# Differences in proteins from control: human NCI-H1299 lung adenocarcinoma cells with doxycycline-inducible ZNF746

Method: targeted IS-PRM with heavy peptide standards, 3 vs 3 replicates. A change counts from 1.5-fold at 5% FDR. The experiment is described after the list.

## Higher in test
  HMOX1 – Heme oxygenase 1  11x, 3/3 agree, q=9e-07
  SRXN1 – Sulfiredoxin-1  3.7x, 3/3 agree, q=4e-06
  SLC7A11 – Cystine/glutamate transporter  3.2x, 3/3 agree, q=1e-05
  GCLM – Glutamate--cysteine ligase regulatory subunit  2.4x, 3/3 agree, q=6e-06
  NFE2L2 – Nuclear factor erythroid 2-related factor 2  2.3x, 3/3 agree, q=1e-05
  PIR – Pirin  1.6x, 3/3 agree, q=0.0006
  DNAJB4 – DnaJ homolog subfamily B member 4  1.6x, 3/3 agree, q=0.009

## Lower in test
  NR2F6 – Nuclear receptor subfamily 2 group F member 6  1.9x, 3/3 agree, q=8e-05
  GPX4 – Phospholipid hydroperoxide glutathione peroxidase GPX4  1.8x, 3/3 agree, q=4e-05
  CCND1 – G1/S-specific cyclin-D1  1.7x, 3/3 agree, q=0.0006
  DHFR – Dihydrofolate reductase  1.6x, 3/3 agree, q=0.002

What differed: CDDO-Me vs no CDDO-Me, with doxycycline-induced ZNF746. NCI-H1299 lung adenocarcinoma cells carrying a doxycycline-inducible ZNF746 (PARIS) transgene were induced with doxycycline, then given CDDO-Me or not. ZNF746 is a zinc-finger transcriptional repressor that accumulates in Parkinson's disease and is proposed to dampen NRF2 activity. CDDO-Me stabilizes NRF2 by modifying KEAP1. The comparison asks how NRF2 activation proceeds while ZNF746 is overexpressed.

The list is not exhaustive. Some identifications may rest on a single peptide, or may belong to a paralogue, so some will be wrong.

Heme oxygenase 1, sulfiredoxin, SLC7A11, GCLM and NRF2 itself still rise with CDDO-Me despite ZNF746 induction. NR2F6, GPX4, cyclin D1 and dihydrofolate reductase decrease.